**G3N0V0, Uncharacterized protein in Bos taurus**

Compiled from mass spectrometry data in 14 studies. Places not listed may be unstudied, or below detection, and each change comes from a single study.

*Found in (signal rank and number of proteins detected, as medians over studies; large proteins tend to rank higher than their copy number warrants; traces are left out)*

  blood plasma	rank 4 of 180 (1 study)
  vitreous humor	rank 20 of 1200 (1 study)
  yogurt (microbial community with Bos taurus)	rank 15 of 580 (1 study)
  cottage cheese (microbial community with Bos taurus)	rank 18 of 700 (1 study)
  sour cream (microbial community with Bos taurus)	rank 21 of 400 (1 study)
  cumulus cells	rank 49 of 2100 (1 study)
  milk	rank 29 of 160 (1 study)
  anterior pituitary	rank 180 of 3800 (1 study)
  skeletal muscle	rank 160 of 940 (1 study)
  testis	rank 390 of 4400 (1 study)
  embryo	rank 470 of 1700 (1 study)
  4-6 cell embryo	rank 470 of 1600 (1 study)
  blastocyst	rank 540 of 2000 (1 study)
  8-12 cell embryo	rank 510 of 1600 (1 study)
  oocytes	rank 560 of 840 (1 study)

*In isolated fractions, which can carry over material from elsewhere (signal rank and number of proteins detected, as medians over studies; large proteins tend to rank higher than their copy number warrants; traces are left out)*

  ovarian medulla, decellularized extracellular matrix	rank 21 of 2200 (1 study)
  endometrium, decellularized extracellular matrix	rank 25 of 1900 (1 study)
  ovarian cortex, decellularized extracellular matrix	rank 56 of 1900 (1 study)
  oviduct, decellularized extracellular matrix	rank 69 of 2500 (1 study)
  bone, guanidine HCl extract	rank 40 of 620 (1 study)
  bone, hydroxylamine extract	rank 37 of 410 (1 study)
  bone, hydroxylamine extract of residue	rank 50 of 290 (1 study)
  blood serum, filter-retained particles	rank 210 of 1100 (1 study)

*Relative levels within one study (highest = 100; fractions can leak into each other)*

  ovarian medulla decellularized extracellular matrix 100, endometrium decellularized extracellular matrix 68, ovarian cortex decellularized extracellular matrix 39, oviduct decellularized extracellular matrix 30

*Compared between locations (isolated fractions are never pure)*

  Bos taurus decellularized extracellular matrix; endometrium vs oviduct: 2.2× higher (n=10)
  Bos taurus decellularized extracellular matrix; ovarian cortex vs ovarian medulla: 2.5× lower (n=10)